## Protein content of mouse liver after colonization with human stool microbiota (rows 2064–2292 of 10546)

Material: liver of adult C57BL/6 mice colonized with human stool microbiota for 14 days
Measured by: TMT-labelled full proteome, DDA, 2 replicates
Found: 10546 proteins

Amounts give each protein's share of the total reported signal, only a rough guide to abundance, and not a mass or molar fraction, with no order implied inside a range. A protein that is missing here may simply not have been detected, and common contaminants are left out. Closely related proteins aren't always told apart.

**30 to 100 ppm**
ATP-binding cassette sub-family C member 3 (Abcc3); Abl interactor 1 (Abi1); Actin-binding LIM protein 1 (Ablim1); Golgi resident protein GCP60 (Acbd3); Cytosolic acyl coenzyme A thioester hydrolase (Acot7); Acyl-coenzyme A thioesterase 9, mitochondrial (Acot9); Lysophosphatidic acid phosphatase type 6 (Acp6); 2-aminoethanethiol dioxygenase (Ado); Protein argonaute-2 (Ago2); Aminoacyl tRNA synthase complex-interacting multifunctional protein 2 (Aimp2).
A-kinase anchor protein 12 (Akap12); A-kinase anchor protein 13 (Akap13); THO complex subunit 4 (Alyref); Ankyrin repeat and KH domain-containing 1 (Ankhd1); Beta-2-glycoprotein 1 (Apoh); ADP-ribosylation factor GTPase-activating protein 1 (Arfgap1); Arginine and glutamate-rich protein 1 (Arglu1); Rho GTPase-activating protein 12 (Arhgap12); Rho GTPase-activating protein 35 (Arhgap35); Rho guanine nucleotide exchange factor 7 (Arhgef7).
Acid ceramidase (Asah1); Arf-GAP with SH3 domain, ANK repeat and PH domain-containing protein 1 (Asap1); Lipid droplet-regulating VLDL assembly factor AUP1 (Aup1); Bisphosphoglycerate mutase (Bpgm); Serine/threonine-protein kinase BRSK1 (Brsk1); Transcription factor BTF3 (Btf3); Mitotic checkpoint protein BUB3 (Bub3); Complement component C8 beta chain (C8b); Carbonic anhydrase 14 (Ca14); Cell adhesion molecule 4 (Cadm4).
Calmodulin-regulated spectrin-associated protein 2 (Camsap2); Caveolae-associated protein 1 (Cavin1); Protein CDV3 (Cdv3); Centrosomal protein of 170 kDa protein B (Cep170b); Carboxylic ester hydrolase (Ces2g); Charged multivesicular body protein 1a (Chmp1a); Calcineurin B homologous protein 1 (Chp1); Putative lipid scramblase CLPTM1 (Clptm1); Cap-specific mRNA (nucleoside-2'-O-)-methyltransferase 1 (Cmtr1); Collagen alpha-1(XII) chain (Col12a1).
COP9 signalosome complex subunit 7a (Cops7a); Coatomer subunit zeta-1 (Copz1); Cytochrome c oxidase subunit 6A1, mitochondrial (Cox6a1); Copine-1 (Cpne1); Adapter molecule crk (Crk); Dolichyl-diphosphooligosaccharide--protein glycosyltransferase subunit DAD1 (Dad1); Small ribosomal subunit protein mS29 (Dap3); Putative hydrolase DDAH2 (Ddah2); RNA helicase (Ddx23); ATP-dependent RNA helicase DDX3Y (Ddx3y).
DENN domain-containing protein 4C (Dennd4c); Dehydrogenase/reductase SDR family member 11 (Dhrs11); Disco-interacting protein 2 homolog B (Dip2b); DIS3-like exonuclease 2 (Dis3l2); Dematin (Dmtn); DnaJ homolog subfamily B member 4 (Dnajb4); Inactive dipeptidyl peptidase 10 (Dpp10); Dipeptidyl peptidase 2 (Dpp7); 3-beta-hydroxysteroid-Delta(8),Delta(7)-isomerase (Ebp); Enhancer of mRNA-decapping protein 4 (Edc4).
Translation initiation factor eIF2B subunit delta (Eif2b4); Zinc phosphodiesterase ELAC protein 2 (Elac2); Elongin-A (Eloa); Epsin-1 (Epn1); Enhancer of rudimentary homolog (Erh); ERO1-like protein alpha (Ero1a); ERO1-like protein beta (Ero1b); Ecotropic viral integration site 5 protein (Evi5); FAS-associated factor 2 (Faf2); Protein Noxp20 (Fam114a1).
Protein FAM114A2 (Fam114a2); F-box only protein 22 (Fbxo22); Mitochondrial fission 1 protein (Fis1); Far upstream element (FUSE)-binding protein 3 (Fubp3); Gamma-aminobutyric acid receptor-associated protein-like 1 (Gabarapl1); Galactose-1-phosphate uridylyltransferase (Galt); FAD-linked sulfhydryl oxidase ALR (Gfer); Gap junction alpha-1 protein (Gja1); Guanine nucleotide-binding protein G(i) subunit alpha-2 (Gnai2); Guanine nucleotide-binding protein G(q) subunit alpha (Gnaq).
Guanine nucleotide-binding protein G(I)/G(S)/G(O) subunit gamma-12 (Gng12); Glucosamine-6-phosphate deaminase 1 (Gnpda1); Glycerophosphocholine phosphodiesterase GPCPD1 (Gpcpd1); Phosphatidylinositol-glycan-specific phospholipase D (Gpld1); Gasdermin-D (Gsdmd); Glutathione S-transferase Mu 6 (Gstm6); General transcription factor 3C polypeptide 1 (Gtf3c1); GTP-binding protein 4 (Gtpbp4); Intracellular hyaluronan-binding protein 4 (Habp4); Hyaluronan and proteoglycan link protein 1 (Hapln1).
Hepatoma-derived growth factor-related protein 2 (Hdgfl2); Porphobilinogen deaminase (Hmbs); Heme oxygenase 2 (Hmox2); Heterogeneous nuclear ribonucleoprotein R (Hnrnpr); Protein Hook homolog 2 (Hook2); Serine protease hepsin (Hpn); Protein HTATIP2 (Htatip2); Intercellular adhesion molecule 5 (Icam5); Immunoglobulin kappa constant (Igkc); 2-hydroxyacyl-CoA lyase 2 (Ilvbl).
IQ motif and SEC7 domain-containing protein 1 (Iqsec1); IQ motif and SEC7 domain-containing protein 2 (Iqsec2); Iodotyrosine deiodinase 1 (Iyd); Kinesin-like protein KIF2A (Kif2a); Kinesin heavy chain isoform 5C (Kif5c); Ladinin-1 (Lad1); Laminin subunit alpha-1 (Lama1); Leucine-rich glioma-inactivated protein 1 (Lgi1); Lysosomal acid lipase/cholesteryl ester hydrolase (Lipa); Leucine-rich repeat flightless-interacting protein 2 (Lrrfip2).
U6 snRNA-associated Sm-like protein LSm7 (Lsm7); E3 ubiquitin-protein ligase listerin (Ltn1); Luc7-like protein 3 (Luc7l3); Lumican (Lum); Leucine zipper protein 1 (Luzp1); Large ribosomal subunit protein uL1m (Mrpl1); Large ribosomal subunit protein bL20m (Mrpl20); Large ribosomal subunit protein uL24m (Mrpl24); Small ribosomal subunit protein mS35 (Mrps35); Small ribosomal subunit protein uS9m (Mrps9).
Monofunctional C1-tetrahydrofolate synthase, mitochondrial (Mthfd1l); Mevalonate kinase (Mvk); c-Myc-binding protein (Mycbp); E3 ubiquitin-protein ligase MYCBP2 (Mycbp2); N-alpha-acetyltransferase 35, NatC auxiliary subunit (Naa35); Nuclear autoantigenic sperm protein (Nasp); RNA cytidine acetyltransferase (Nat10); NADH dehydrogenase [ubiquinone] 1 alpha subcomplex assembly factor 4 (Ndufaf4); Ribosome quality control complex subunit NEMF (Nemf); Peptide-N(4)-(N-acetyl-beta-glucosaminyl)asparagine amidase (Ngly1).
Na(+)/H(+) exchange regulatory cofactor NHE-RF2 (Nherf2); NHL repeat-containing protein 2 (Nhlrc2); Nidogen-2 (Nid2); NIF3-like protein 1 (Nif3l1); Nucleoside diphosphate kinase 3 (Nme3); Iron-sulfur cluster transfer protein NUBPL (Nubpl); Bis(5'-nucleosyl)-tetraphosphatase [asymmetrical] (Nudt2); Nuclear pore complex protein Nup133 (Nup133); Nuclear pore complex protein Nup153 (Nup153); Nuclear pore complex protein Nup214 (Nup214).
oxoglutarate dehydrogenase (succinyl-transferring) (Ogdhl); Optic atrophy 3 protein homolog (Opa3); Optineurin (Optn); Alpha-1-acid glycoprotein 1 (Orm1); Serine/threonine-protein kinase OSR1 (Oxsr1); Protein mono-ADP-ribosyltransferase PARP14 (Parp14); InaD-like protein (Patj); PEST proteolytic signal-containing nuclear protein (Pcnp); Phosphatidylcholine transfer protein (Pctp); Prenylcysteine oxidase 1 (Pcyox1).
[Pyruvate dehydrogenase (acetyl-transferring)] kinase isozyme 3, mitochondrial (Pdk3); Sister chromatid cohesion protein PDS5 homolog A (Pds5a); Peroxisomal membrane protein PEX14 (Pex14); Peroxisomal biogenesis factor 19 (Pex19); D-3-phosphoglycerate dehydrogenase (Phgdh); Phosphatidylinositol 4-phosphate 3-kinase C2 domain-containing subunit alpha (Pik3c2a); Phosphatidylinositol 5-phosphate 4-kinase type-2 alpha (Pip4k2a); Pleckstrin homology domain-containing, family A member 5 (Plekha5); Serum paraoxonase/lactonase 3 (Pon3); Protein phosphatase 1F (Ppm1f).
Protein phosphatase methylesterase 1 (Ppme1); Serine/threonine-protein phosphatase 2A 55 kDa regulatory subunit B alpha isoform (Ppp2r2a); Serine/threonine-protein phosphatase 2A 56 kDa regulatory subunit epsilon isoform (Ppp2r5e); Pre-mRNA-processing factor 40 homolog A (Prpf40a); Proteasome subunit beta type-4 (Psmb4); Paraspeckle component 1 (Pspc1); Focal adhesion kinase 1 (Ptk2); Peptidyl-tRNA hydrolase 2, mitochondrial (Ptrh2); Poly(U)-binding-splicing factor PUF60 (Puf60); Transcriptional regulator protein Pur-beta (Purb).
Ras-related protein Rab-1B (Rab1b); Ras-related protein Rab-8A (Rab8a); Rab GTPase-activating protein 1 (Rabgap1); Geranylgeranyl transferase type-2 subunit alpha (Rabggta); Ras association (RalGDS/AF-6) and pleckstrin homology domains 1 (Raph1); RNA-binding protein 39 (Rbm39); Regulator of chromosome condensation (Rcc1); Mitochondrial Rho GTPase 1 (Rhot1); Rabphilin-3A (Rph3a); RuvB-like 1 (Ruvbl1).
Signal peptidase complex catalytic subunit SEC11A (Sec11a); Protein SEC13 homolog (Sec13); Actin-histidine N-methyltransferase (Setd3); SH3 and multiple ankyrin repeat domains protein 1 (Shank1); Signal-induced proliferation-associated 1-like protein 1 (Sipa1l1); Structural maintenance of chromosomes flexible hinge domain-containing protein 1 (Smchd1); Small nuclear ribonucleoprotein-associated protein B (Snrpb); Sorting nexin-27 (Snx27); Sorting nexin-9 (Snx9); SLIT-ROBO Rho GTPase-activating protein 3 (Srgap3).
Serine/arginine-rich splicing factor 3 (Srsf3); Cohesin subunit SA-2 (Stag2); Stromal interaction molecule 1 (Stim1); Serine/threonine-protein kinase 38-like (Stk38l); Striatin (Strn); Synergin gamma (Synrg); Transgelin (Tagln); Threonine--tRNA ligase, mitochondrial (Tars2); Tyrosine aminotransferase (Tat); TBC1 domain family member 15 (Tbc1d15).
Tubulin-specific chaperone D (Tbcd); Tudor domain-containing protein 7 (Tdrd7); Transforming growth factor-beta-induced protein ig-h3 (Tgfbi); Calcium load-activated calcium channel (Tmco1); Transmembrane p24-trafficking protein 7 (Tmed7); TATA element modulatory factor (Tmf1); Thioredoxin-related transmembrane protein 2 (Tmx2); Tenascin (Tnc); Transportin-3 (Tnpo3); Tropomyosin alpha-3 chain (Tpm3).
Trypsin 10 (Try10); Translin (Tsn); UDP-N-acetylhexosamine pyrophosphorylase (Uap1); NEDD8-activating enzyme E1 catalytic subunit (Uba3); Ubiquitin-like modifier-activating enzyme 6 (Uba6); NEDD8-conjugating enzyme Ubc12 (Ube2m); (E3-independent) E2 ubiquitin-conjugating enzyme UBE2O (Ube2o); Ubiquitin carboxyl-terminal hydrolase isozyme L3 (Uchl3); Ubiquitin carboxyl-terminal hydrolase 8 (Usp8); Valine--tRNA ligase, mitochondrial (Vars2).
Prefoldin subunit 3 (Vbp1); Vacuolar protein sorting-associated protein 29 (Vps29); Vacuolar protein sorting-associated protein 33A (Vps33a); Vacuolar protein sorting-associated protein 4B (Vps4b); Vacuolar protein sorting-associated protein 53 homolog (Vps53); 5'-3' exoribonuclease 2 (Xrn2); ATP-dependent zinc metalloprotease YME1L1 (Yme1l1); Zinc finger CCCH domain-containing protein 14 (Zc3h14); Zinc finger RNA-binding protein (Zfr).